T5P19_110, GroES-like zinc-binding alcohol dehydrogenase family protein in Arabidopsis thaliana

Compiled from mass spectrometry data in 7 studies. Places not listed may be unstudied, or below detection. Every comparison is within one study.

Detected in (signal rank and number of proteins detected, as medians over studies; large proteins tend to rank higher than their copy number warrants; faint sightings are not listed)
- seed [#1300 of 7800 (1 study)]
- seedling [#1900 of 3400 (4 studies, 1500 to 3000)]
- whole plant [#5300 of 10000 (1 study)]

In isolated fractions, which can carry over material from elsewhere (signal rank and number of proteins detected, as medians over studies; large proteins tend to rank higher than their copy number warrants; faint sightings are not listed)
- seed, monosomes [#1500 of 6300 (1 study)]

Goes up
- Cvi-0 vs Col-0, imbibed seeds, polysomal fraction [seeds of Arabidopsis thaliana accession Cvi-0 vs seeds of Arabidopsis thaliana accession Col-0]: 3.5× (n=3)
- var1-1 mutant vs wild type, under cold stress at 12 °C [whole Arabidopsis thaliana plants]: 1.5× (n=3)